== ATRN – Attractin, Macaca mulatta [F6X848] ==

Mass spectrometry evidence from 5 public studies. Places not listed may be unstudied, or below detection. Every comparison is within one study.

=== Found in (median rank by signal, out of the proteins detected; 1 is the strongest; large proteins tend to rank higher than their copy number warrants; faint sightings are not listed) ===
seminal plasma; #140 of 1600 (1 study)
cerebrospinal fluid; #360 of 750 (1 study)
femoral vein; #1800 of 3300 (1 study)
ovary; #2400 of 4400 (1 study)
spleen; #3100 of 6400 (1 study)
femoral artery; #2300 of 3500 (1 study)
thyroid gland; #2800 of 5000 (1 study)
aortic arch; #3000 of 4800 (1 study)
lung; #3600 of 6200 (1 study)
superior temporal gyrus; #3700 of 6000 (1 study)
supramarginal gyrus; #3900 of 6200 (1 study)
frontal pole; #3900 of 6000 (1 study)
duodenum; #3900 of 5900 (1 study)

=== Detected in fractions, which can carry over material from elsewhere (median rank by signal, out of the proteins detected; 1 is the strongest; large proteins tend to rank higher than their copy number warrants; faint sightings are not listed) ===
blood plasma, depleted of abundant proteins; #77 of 300 (1 study)
amniotic fluid, depleted of abundant proteins; #250 of 1300 (1 study)